Golgi-targeted Mgat2-TurboID versus cytosolic V5-TurboID labeling from the fat body, Drosophila melanogaster larval hemolymph 6 h after wing disc ablation

Two versions of the biotin ligase TurboID were expressed in the larval fat body. One is fused to the Golgi N-glycosylation enzyme Mgat2 and the other stays in the cytosol and nucleus. Proteins they biotinylate were pulled down from cell-free hemolymph of biotin-fed larvae 6 h after genetic ablation of the wing disc. Comparing the two shows which hemolymph proteins are labeled specifically on their way through the secretory pathway.

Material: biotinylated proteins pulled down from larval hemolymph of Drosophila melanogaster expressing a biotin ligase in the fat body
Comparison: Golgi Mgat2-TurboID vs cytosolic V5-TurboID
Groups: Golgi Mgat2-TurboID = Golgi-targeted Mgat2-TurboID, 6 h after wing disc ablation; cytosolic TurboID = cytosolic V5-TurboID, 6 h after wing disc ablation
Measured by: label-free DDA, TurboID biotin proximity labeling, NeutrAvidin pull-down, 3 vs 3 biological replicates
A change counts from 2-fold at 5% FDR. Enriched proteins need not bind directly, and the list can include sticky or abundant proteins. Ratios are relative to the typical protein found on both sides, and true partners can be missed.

Of 167 proteins compared, 56 were enriched.

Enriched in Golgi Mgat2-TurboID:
TotA (Protein Turandot A): 1200x, 3/3 agree; BG:DS00941.11 (GH07914p): 1100x, 2/2 agree; IM33 (Immune induced molecule 33, isoform A): 650x, 3/3 agree; CG9691 (CG9691, isoform A): 610x, 3/3 agree; Pdi (Protein disulfide-isomerase): 460x, 3/3 agree; Irc (GH11385p): 370x, 3/3 agree; bnb (Protein bangles and beads): 280x, 3/3 agree; Dmel\CG2233 (GH20802p): 220x, 3/3 agree; Idgf4 (Chitinase-like protein Idgf4): 170x, 3/3 agree; CG5390-RA (CG5390, isoform A): 150x, 3/3 agree; Lsp1alpha (Larval serum protein 1 alpha chain): 140x, 3/3 agree; Cys (Cystatin-like protein): 130x, 3/3 agree; Idgf6 (Imaginal disk growth factor 6): 120x, 3/3 agree; Lsp2 (Larval serum protein 2, isoform B): 99x, 3/3 agree; Lsp1beta (Larval serum protein 1 beta, isoform B): 93x, 3/3 agree; CG5080 (CG5080, isoform A): 78x, 3/3 agree; CG2444 (CG2444, isoform A): 73x, 3/3 agree; Nplp2 (Neuropeptide-like 2, isoform C): 70x, 3/3 agree; Fer1HCH (Ferritin heavy chain): 70x, 3/3 agree; Lsp1gamma (Larval serum protein 1 gamma chain): 66x, 3/3 agree; Fer2LCH (Ferritin): 58x, 3/3 agree; Obp99b (GEO09079p1): 54x, 3/3 agree; CG15293 (Uncharacterized protein, isoform A): 48x, 3/3 agree; Gel (Gelsolin): 32x, 3/3 agree; DNaseII (Deoxyribonuclease II): 28x, 3/3 agree; Arlr (Endoribonuclease Arlr): 24x, 3/3 agree; Lectin-galC1 (Galactose-specific C-type lectin, isoform A): 21x, 3/3 agree; teq (Tequila, isoform G): 20x, 3/3 agree.
AttC (Attacin-C): 19x, 3/3 agree; Obp99c (GEO07291p1): 18x, 3/3 agree; CG4408 (CG4408, isoform A): 18x, 3/3 agree; Tep2 (CD109 antigen): 15x, 3/3 agree; apolpp (Apolipophorins): 15x, 3/3 agree; Tep4 (Thioester-containing protein 4, isoform C): 12x, 3/3 agree; Spn88Eb (CG6687 protein): 11x, 3/3 agree; Cpr49Ac (Cuticular protein 49Ac, isoform C): 11x, 3/3 agree; CG33459 (Peptidase S1 domain-containing protein): 11x, 3/3 agree; Spn42Da (Serpin 4): 9.1x, 3/3 agree; Dmel\CG3246 (FI04421p): 7.1x, 3/3 agree; vkg (Viking, isoform A): 5.6x, 3/3 agree; Paics (Bifunctional phosphoribosylaminoimidazole carboxylase/phosphoribosylaminoimidazole succinocarboxamide synthetase): 3.8x, 3/3 agree; CG44245 (Uncharacterized protein, isoform B): 3.8x, 3/3 agree; ERp60 (Protein disulfide-isomerase): 3.4x, 3/3 agree.

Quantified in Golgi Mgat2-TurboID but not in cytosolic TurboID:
Dmel\CG16713 (RH15675p): 3/3 replicates; Npc2g (Niemann-Pick type C-2g, isoform A): 3/3 replicates; CG1672 (Phospholipase A2): 3/3 replicates; PGRP-SD (Peptidoglycan-recognition protein SD): 3/3 replicates; Spn43Ab (FI01422p): 3/3 replicates; Idgf2 (Chitinase-like protein Idgf2): 3/3 replicates; Hayan (Serine protease Hayan): 3/3 replicates; Hsc70-3 (Heat shock 70-kDa protein cognate 3, isoform E): 3/3 replicates; SPH93 (Phenoloxidase-activating factor 2): 3/3 replicates; cathD (Cathepsin D): 3/3 replicates; Sep15 (Selenoprotein F): 3/3 replicates; SPH97 (Phenoloxidase-activating factor 2): 3/3 replicates; EG:25E8.1 (CG2918, isoform A): 3/3 replicates.

Turandot A and IM33, both humoral immune peptides, show the largest gains, and both ferritin subunits (Fer1HCH and Fer2LCH) rise strongly, fitting a secreted iron-handling role. ER-resident chaperones such as Pdi, Hsc70-3 (BiP) and Sep15 also appear, as expected for a ligase that travels through the ER to the Golgi. The cytosolic ligase also reaches hemolymph, and proteins it labels instead are lower here.